Peptidyl-prolyl cis-trans isomerase FKBP1A (FKBP1A) in Homo sapiens (entries 1 to 291 of 1166)

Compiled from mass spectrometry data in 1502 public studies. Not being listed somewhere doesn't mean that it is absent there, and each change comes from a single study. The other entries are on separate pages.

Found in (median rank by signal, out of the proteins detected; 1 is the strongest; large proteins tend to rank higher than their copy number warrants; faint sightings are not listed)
- microglia — rank 34 of 7200 (1 study)
- blood outgrowth endothelial cells — rank 39 of 8300 (1 study)
- MFM223 and MDA-MB-231 cells — rank 41 of 6900 (1 study)
- endothelial colony forming cells — rank 47 of 8300 (1 study)
- kidney endothelial cells — rank 51 of 8500 (1 study)
- liver endothelial cells — rank 52 of 8400 (1 study)
- lung endothelial cells — rank 54 of 8500 (1 study)
- SK-MEL-2 cells — rank 48 of 6600 (1 study)
- brain endothelial cells — rank 58 of 8500 (1 study)
- EA.hy926 cells — rank 60 of 7900 (2 studies, 56 to 64)
- cardiac endothelial cells — rank 64 of 8400 (1 study)
- mature monocyte-derived dendritic cells (Homo sapiens with human herpesvirus 2) — rank 53 of 3800 (1 study)
- monocyte-derived mature dendritic cells (Homo sapiens with Human alphaherpesvirus 1) — rank 60 of 3900 (1 study)
- mature monocyte-derived dendritic cells (Homo sapiens with human herpesvirus 1) — rank 59 of 3800 (1 study)
- LX-2 cells — rank 85 of 7300 (2 studies, 24 to 150)
- monocyte-derived mature dendritic cells (Homo sapiens with Human alphaherpesvirus 2) — rank 62 of 3900 (1 study)
- teratoma — rank 59 of 3400 (1 study)
- HCC1937 cells — rank 66 of 4100 (1 study)
- mature monocyte-derived dendritic cells — rank 67 of 3800 (1 study)
- monocyte-derived mature dendritic cells — rank 68 of 3900 (1 study)
- SNU-387 cells — rank 88 of 6300 (2 studies, 56 to 120)
- ES-2 cells — rank 85 of 4800 (1 study)
- HEK293 Flp-In cells — rank 150 of 8400 (1 study)
- lymph node — rank 75 of 2000 (1 study)
- JHOC-5 cells — rank 150 of 6900 (2 studies, 84 to 210)
- HMy2.C1R cells — rank 160 of 7700 (1 study)
- mobilized peripheral blood CD34+ cells — rank 170 of 8300 (1 study)
- MDA-MB-415 cells — rank 120 of 4000 (1 study)
- 2-cell embryo — rank 150 of 6100 (1 study)
- A549-ACE2 cells (Homo sapiens with Severe acute respiratory syndrome-related coronavirus) — rank 140 of 5700 (1 study)
- brain microvascular endothelial cells — rank 130 of 4900 (5 studies, 50 to 180)
- skin organoid epidermis — rank 160 of 7100 (1 study)
- OPM-2 cells — rank 180 of 8100 (1 study)
- PANC-1 and stellate cell co-culture — rank 92 of 2200 (1 study)
- SK-MEL-147 cells — rank 180 of 8000 (1 study)
- RCC4 cells — rank 160 of 6300 (1 study)
- HGEK-16 gingival keratinocytes (Homo sapiens with Aggregatibacter aphrophilus with Aggregatibacter actinomycetemcomitans) — rank 120 of 3300 (1 study)
- B-ALL cells — rank 89 of 1800 (1 study)
- HGEK-16 gingival keratinocytes — rank 120 of 3100 (1 study)
- HGEK-16 gingival keratinocytes (Homo sapiens with Aggregatibacter aphrophilus) — rank 120 of 3300 (1 study)
- LP-1 cells — rank 190 of 8100 (1 study)
- HGEK-16 gingival keratinocytes (Homo sapiens with Aggregatibacter actinomycetemcomitans) — rank 120 of 3300 (1 study)
- ECRF24 cells — rank 120 of 3300 (1 study)
- HMEC-1 cells — rank 130 of 3300 (1 study)
- melanoma — rank 190 of 7300 (3 studies, 51 to 390)
- germinal vesicle oocytes — rank 180 of 6000 (1 study)
- melanoma tumor — rank 120 of 2700 (1 study)
- OVCAR-8 cells — rank 150 of 4100 (2 studies)
- cholangiocytes — rank 200 of 7500 (1 study)
- KURAMOCHI cells — rank 170 of 5100 (1 study)
- bronchial epithelial cells (Homo sapiens with Severe acute respiratory syndrome coronavirus 2) — rank 170 of 5400 (1 study)
- thyroid — rank 100 of 1900 (2 studies, 31 to 180)
- Huh7 cells (Homo sapiens with Poliovirus) — rank 100 of 1800 (1 study)
- SUM159PT cells — rank 180 of 5500 (5 studies, 110 to 3600)
- HEK293A cells — rank 160 of 4400 (1 study)
- AGS cells — rank 180 of 5300 (3 studies, 160 to 470)
- telencephalic organoids — rank 200 of 5900 (1 study)
- neurons — rank 200 of 5800 (1 study)
- skin fibroblasts — rank 180 of 4400 (7 studies, 84 to 600)
- LPS141 cells — rank 220 of 6600 (1 study)
- leukemic stem/progenitor cells — rank 240 of 7800 (1 study)
- head and neck squamous cell carcinoma tumor — rank 260 of 9200 (1 study)
- IMR-90 cells — rank 240 of 7500 (1 study)
- SK-BR-3 cells — rank 180 of 4500 (2 studies, 63 to 300)
- bronchial epithelial cells (Homo sapiens with Severe acute respiratory syndrome-related coronavirus) — rank 210 of 5400 (1 study)
- blastocyst — rank 230 of 5800 (1 study)
- alveolar type 2 epithelial cells — rank 150 of 2600 (1 study)
- iPSC-derived midbrain progenitor cells — rank 250 of 6700 (1 study)
- prostate cancer organoids — rank 260 of 7100 (1 study)
- OCI cells — rank 160 of 2900 (1 study)
- HUVEC — rank 240 of 6000 (7 studies, 50 to 990)
- IGROV1 cells — rank 220 of 5200 (1 study)
- choroid plexus organoids — rank 240 of 6300 (1 study)
- imBMEP-A cells — rank 180 of 3500 (1 study)
- double-positive cells — rank 240 of 5800 (1 study)
- inner foreskin — rank 75 of 580 (1 study)
- lung microvascular endothelial cells — rank 210 of 4600 (1 study)
- Flp-In T-REx 293 cells — rank 290 of 8300 (1 study)
- skeletal muscle interstitial fluid — rank 62 of 380 (1 study)
- aortic smooth muscle cells — rank 230 of 5300 (1 study)
- umbilical vein endothelial cells — rank 200 of 4100 (6 studies, 23 to 600)
- pancreatic cancer cells — rank 270 of 7000 (2 studies, 200 to 340)
- Jurkat cells — rank 220 of 5000 (20 studies, middle half 170 to 360)
- outer foreskin — rank 80 of 600 (1 study)
- LGG275 astrocytoma cells — rank 240 of 5300 (1 study)
- hTERT RPE-1 cells — rank 280 of 7100 (3 studies, 200 to 3900)
- SK-MEL-239 cells — rank 230 of 4700 (1 study)
- CD8+ CAR-T cells — rank 260 of 6400 (1 study)
- iPSC-derived dopaminergic neurons — rank 310 of 8800 (1 study)
- OVSAHO cells — rank 240 of 5000 (1 study)
- EBC-1 cells — rank 240 of 5000 (2 studies, 230 to 250)
- BLM cells — rank 300 of 7700 (1 study)
- BEAS-2B cells — rank 170 of 2500 (3 studies, 89 to 180)
- intrahepatic cholangiocarcinoma cell lines — rank 180 of 2700 (1 study)
- keratinocytes — rank 230 of 4100 (6 studies, 85 to 920)
- WPMY-1 cells — rank 200 of 3100 (1 study)
- coronary artery endothelial cells — rank 200 of 3100 (3 studies, 20 to 360)
- aortic valve — rank 220 of 3800 (1 study)
- Flp-In 293 cells — rank 310 of 7700 (1 study)
- Merkel cell carcinoma xenograft tumor (Homo sapiens with Mus musculus) — rank 370 of 11000 (1 study)
- tumor interstitial fluid — rank 130 of 1400 (2 studies, 120 to 150)
- liver metastasis — rank 310 of 7000 (1 study)
- RPMI-8226 cells — rank 260 of 4900 (3 studies, 250 to 1600)
- HFF-1 cells (Homo sapiens with Monkeypox virus) — rank 200 of 3000 (1 study)
- CD34+ hematopoietic stem/progenitor cells — rank 310 of 7000 (1 study)
- Huh7 cells (Homo sapiens with Zika virus) — rank 160 of 1800 (1 study)
- CaOV3 cells — rank 260 of 5000 (1 study)
- cultured adipocytes — rank 290 of 6000 (1 study)
- iPSC-derived microglia — rank 300 of 6500 (3 studies, 200 to 1900)
- QH cells — rank 230 of 3500 (1 study)
- monocyte-derived dendritic cells — rank 180 of 2100 (1 study)
- cardiac fibroblasts — rank 220 of 3200 (2 studies, 190 to 250)
- BeWo b30 cells — rank 250 of 4000 (1 study)
- lymphoma cell lines — rank 380 of 9100 (1 study)
- blood neutrophils — rank 230 of 3500 (10 studies, middle half 220 to 850)
- PC-3 cells — rank 310 of 5800 (10 studies, middle half 200 to 450)
- Panc-1 cells — rank 310 of 5600 (8 studies, middle half 240 to 330)
- HBEC3-KT cells — rank 280 of 4600 (1 study)
- H1975 cells — rank 230 of 3000 (1 study)
- iPSC-derived cardiomyocyte differentiation culture — rank 280 of 4400 (1 study)
- PC-3 and PC-3M cells — rank 220 of 2600 (1 study)
- aortic endothelial cells — rank 340 of 6100 (2 studies, 61 to 620)
- peripheral blood leukocytes — rank 280 of 4100 (1 study)
- platelets — rank 250 of 3100 (7 studies, 86 to 1400)
- exocrine pancreas — rank 340 of 5800 (2 studies, 110 to 580)
- A375R cells — rank 340 of 5600 (1 study)
- epithelial cells — rank 250 of 2900 (1 study)
- Huh7 xenograft tumor (Homo sapiens with Mus musculus) — rank 310 of 4400 (1 study)
- HUVEC-CS cells — rank 360 of 5900 (1 study)
- femoral artery — rank 280 of 3600 (1 study)
- testicular peritubular cells — rank 240 of 2600 (2 studies, 160 to 320)
- intestinal organoid monolayers (Homo sapiens with microbial community) — rank 370 of 6300 (1 study)
- astrocytes — rank 300 of 4000 (3 studies, 240 to 1700)
- bone marrow mesenchymal progenitor cells — rank 280 of 3500 (1 study)
- cytotrophoblast progenitor cells — rank 260 of 2900 (1 study)
- SK-N-BE(2)-C cells — rank 330 of 4700 (1 study)
- HPDE cells — rank 240 of 2500 (1 study)
- NT2 cells — rank 380 of 6100 (2 studies, 280 to 480)
- chronic lymphocytic leukemia cells — rank 300 of 3800 (3 studies, 290 to 1500)
- ALL-SIL cells — rank 290 of 3300 (1 study)
- iPSC-derived midbrain dopaminergic neurons — rank 410 of 6800 (2 studies, 290 to 540)
- trophectoderm-like cells — rank 470 of 8600 (1 study)
- CD8+ T cells — rank 230 of 2100 (3 studies, 47 to 480)
- CCRF-CEM cells — rank 310 of 3600 (1 study)
- T cells — rank 300 of 3300 (6 studies, 59 to 1200)
- Hs68 cells — rank 170 of 1200 (1 study)
- skin tumor — rank 300 of 3500 (2 studies, 280 to 330)
- oral squamous cell carcinoma — rank 350 of 4600 (1 study)
- PL45 cells — rank 260 of 2500 (1 study)
- intestinal epithelial cell monolayers — rank 390 of 5500 (1 study)
- BxPC-3 cells — rank 260 of 2400 (1 study)
- IMR-32 cells — rank 300 of 3200 (1 study)
- motor cortex — rank 290 of 3000 (1 study)
- trophectoderm stem cells — rank 300 of 3000 (1 study)
- AsPC-1 cells — rank 350 of 4000 (3 studies, 280 to 1800)
- dermal lymphatic endothelial cells — rank 370 of 4600 (1 study)
- dermal fibroblasts — rank 400 of 5300 (10 studies, middle half 230 to 930)
- MV4-11 cells — rank 440 of 6300 (6 studies, 20 to 830)
- Huh-7 Lunet cells — rank 290 of 2700 (1 study)
- CD8+ T cell clones — rank 290 of 2800 (1 study)
- interventricular septum — rank 410 of 5400 (1 study)
- hematopoietic stem cells — rank 330 of 3500 (1 study)
- trophoblast stem cells — rank 400 of 5200 (2 studies, 190 to 610)
- BT40 cells — rank 380 of 4600 (1 study)
- NCI-H1650 cells — rank 320 of 3300 (1 study)
- iPSC-derived endothelial cells — rank 460 of 6700 (1 study)
- P12-ICHIKAWA cells — rank 320 of 3300 (1 study)
- cardiac organoids — rank 410 of 5200 (2 studies, 290 to 530)
- MEG-01 cells — rank 480 of 7300 (2 studies, 400 to 560)
- KGN cells — rank 360 of 4100 (3 studies, 250 to 860)
- SK-OV-3 cells — rank 350 of 3900 (5 studies, 180 to 1100)
- lung adenocarcinoma cells — rank 430 of 5600 (3 studies, 320 to 880)
- brown adipocytes — rank 310 of 3100 (1 study)
- circulating osteoprogenitor cells — rank 300 of 2900 (1 study)
- JJN-3 cells — rank 530 of 8400 (1 study)
- SK-MEL-28 cells — rank 480 of 7000 (2 studies, 430 to 530)
- intermediate monocytes — rank 370 of 4100 (1 study)
- Huh7 cells (Homo sapiens with Dengue virus) — rank 250 of 1800 (1 study)
- mesenchymal stem cells — rank 460 of 6300 (3 studies, 390 to 1900)
- substantia nigra — rank 410 of 4800 (3 studies, 120 to 570)
- LN-18 cells — rank 280 of 2300 (1 study)
- colon goblet cells — rank 490 of 6800 (1 study)
- A549-ACE2 cells (Homo sapiens with Severe acute respiratory syndrome coronavirus 2) — rank 450 of 5700 (3 studies, 140 to 3100)
- BT-474 cells — rank 530 of 8000 (2 studies, 420 to 650)
- AML cells — rank 460 of 5800 (4 studies, 250 to 3500)
- bone marrow — rank 370 of 3800 (2 studies, 210 to 540)
- HK-2 cells — rank 410 of 4600 (2 studies, 270 to 560)
- hippocampal graft (Homo sapiens with Mus musculus) — rank 530 of 7600 (1 study)
- A549-ACE2 cells — rank 460 of 5700 (3 studies, 160 to 3200)
- amygdala — rank 250 of 1700 (1 study)
- HCA2 fibroblasts — rank 270 of 2000 (1 study)
- cerebral cortex — rank 450 of 5500 (5 studies, 220 to 900)
- T-REx-293 cells — rank 520 of 7100 (2 studies, 390 to 650)
- CuFi-5 cells — rank 380 of 3700 (1 study)
- DU145 cells — rank 490 of 6200 (2 studies, 310 to 680)
- OCI-AML3 cells — rank 410 of 4300 (3 studies, 400 to 760)
- SK-HEP-1 cells — rank 380 of 3600 (1 study)
- stem cell-derived islets — rank 430 of 4700 (1 study)
- chorionic villus — rank 160 of 680 (1 study)
- entorhinal cortex — rank 440 of 4800 (1 study)
- spleen — rank 360 of 3200 (1 study)
- pheochromocytoma cells — rank 380 of 3600 (1 study)
- HPAF-II cells — rank 390 of 3800 (2 studies, 310 to 480)
- iPSC-derived macrophages — rank 430 of 4500 (4 studies, 170 to 1300)
- bladder cancer cell lines — rank 450 of 4900 (1 study)
- HT-29 cells — rank 550 of 7100 (6 studies, 420 to 1700)
- HEL cells — rank 480 of 5500 (1 study)
- CA1 region of hippocampus — rank 480 of 5300 (1 study)
- peripheral blood mononuclear cells — rank 490 of 5500 (4 studies, 77 to 2600)
- NCI-H929 cells — rank 610 of 8500 (1 study)
- bronchial epithelial cells — rank 400 of 3700 (3 studies, 210 to 1100)
- thyroid gland — rank 420 of 4000 (3 studies, 330 to 560)
- HSB-2 cells — rank 390 of 3300 (1 study)
- 451Lu cells — rank 420 of 4000 (1 study)
- foreskin fibroblasts — rank 370 of 3000 (3 studies, 190 to 2500)
- SW48 cells — rank 390 of 3400 (1 study)
- BJ-5ta cells — rank 540 of 6400 (1 study)
- iPSC-derived myoblasts — rank 510 of 5700 (1 study)
- patient-derived glioblastoma cells — rank 430 of 4100 (1 study)
- HFF-1 cells — rank 470 of 4700 (4 studies, 200 to 1300)
- frontal lobe — rank 370 of 3000 (1 study)
- NCI-H1975 cells — rank 510 of 5500 (2 studies, 270 to 740)
- CFPAC-1 cells — rank 320 of 2200 (2 studies, 280 to 360)
- Hs 766T cells — rank 340 of 2400 (2 studies, 260 to 420)
- B cells — rank 340 of 2400 (2 studies, 290 to 400)
- neutrophils — rank 380 of 2900 (5 studies, 75 to 880)
- NT2-D1 cells — rank 480 of 4800 (1 study)
- myoblasts — rank 360 of 2700 (2 studies, 290 to 440)
- ovarian tumor — rank 600 of 7300 (3 studies, 250 to 920)
- 143B cells — rank 480 of 4500 (1 study)
- H1299 cells — rank 600 of 7300 (3 studies, 590 to 1400)
- KG-1 cells — rank 550 of 6000 (1 study)
- MCF10A cells — rank 420 of 3400 (9 studies, middle half 300 to 930)
- MDA-MB-436 cells — rank 290 of 1600 (1 study)
- pericytes (Homo sapiens with Human immunodeficiency virus 1 with Severe acute respiratory syndrome coronavirus 2) — rank 580 of 6500 (1 study)
- right atrial appendage — rank 450 of 3900 (1 study)
- HEK293 cells — rank 550 of 5900 (49 studies, middle half 270 to 1100)
- LOUCY cells — rank 430 of 3600 (1 study)
- LUHMES cells — rank 490 of 4700 (2 studies)
- HCC827 cells — rank 480 of 4500 (2 studies, 330 to 630)
- NIH:OVCAR-3 cells — rank 510 of 4900 (1 study)
- tear fluid — rank 370 of 2700 (6 studies, 240 to 1200)
- granulosa cells — rank 460 of 4000 (4 studies, 140 to 560)
- A375 cells — rank 550 of 5600 (16 studies, middle half 290 to 910)
- liver sinusoidal endothelial cells — rank 610 of 6800 (1 study)
- N/TERT keratinocytes — rank 510 of 4700 (1 study)
- adipose-derived stem cells — rank 420 of 3100 (1 study)
- OCI-AML2 cells — rank 550 of 5200 (2 studies, 430 to 660)
- MOLM-13 cells — rank 530 of 4800 (4 studies, 44 to 790)
- ovary — rank 460 of 3600 (2 studies, 340 to 580)
- OVCAR-3 cells — rank 590 of 6000 (2 studies, 440 to 750)
- HPB-ALL cells — rank 430 of 3200 (1 study)
- LS174T cells — rank 520 of 4700 (2 studies, 500 to 550)
- PSN1 cells — rank 720 of 8900 (1 study)
- anterior lens capsule — rank 570 of 5500 (1 study)
- kidney organoids — rank 480 of 3800 (2 studies, 190 to 770)
- THP-1 macrophages — rank 540 of 4900 (9 studies, middle half 300 to 1200)
- 2102Ep cells — rank 440 of 3200 (1 study)
- organotypic epidermis — rank 630 of 6700 (1 study)
- SET-2 cells — rank 600 of 5900 (1 study)
- HepG2 cells — rank 600 of 5800 (21 studies, middle half 320 to 860)
- HCC38 cells — rank 240 of 960 (1 study)
- MelJuSo cells — rank 560 of 5000 (2 studies, 470 to 640)
- C3A cells — rank 460 of 3400 (1 study)
- hippocampus — rank 510 of 4100 (4 studies, 160 to 1200)
- colon mucosa — rank 490 of 3700 (4 studies, 360 to 620)
- tumor pericytes — rank 590 of 5600 (1 study)
- RPTEC/TERT1 cells — rank 460 of 3300 (2 studies, 280 to 640)
- MD55A3 cells — rank 700 of 7700 (1 study)
- KG-1a cells — rank 620 of 6000 (1 study)
- PLB-985 cells — rank 620 of 5900 (1 study)
- cardiac microtissue — rank 460 of 3300 (1 study)
- thymus — rank 440 of 3100 (1 study)
- Kasumi-1 cells — rank 540 of 4500 (3 studies, 310 to 1800)
- heart left ventricle — rank 450 of 3100 (5 studies, 96 to 1900)
- amnion — rank 370 of 2100 (1 study)
- HT-1080 cells — rank 660 of 6600 (4 studies, 36 to 1300)
- lentoid bodies — rank 760 of 8700 (1 study)
- red blood cells — rank 220 of 760 (5 studies, 94 to 350)
- SIG-M5 cells — rank 620 of 5800 (1 study)
- SW480 and SW620 cells — rank 490 of 3700 (1 study)
- HL-60 cells — rank 550 of 4600 (6 studies, 71 to 1300)
- colon submucosa/wall — rank 450 of 3000 (1 study)
- lung — rank 470 of 3400 (9 studies, middle half 410 to 610)
- MDA-MB-231 cells — rank 530 of 4100 (36 studies, middle half 300 to 1200)
- prostate cancer cells — rank 690 of 7100 (3 studies, 120 to 4200)
- Capan-2 cells — rank 400 of 2400 (3 studies, 280 to 670)
- MOLT-16 cells — rank 480 of 3400 (1 study)
- NB4 cells — rank 580 of 4900 (2 studies, 540 to 610)
- NCH82 cells — rank 420 of 2600 (1 study)
- Caco-2 cells — rank 580 of 4900 (6 studies, 430 to 3700)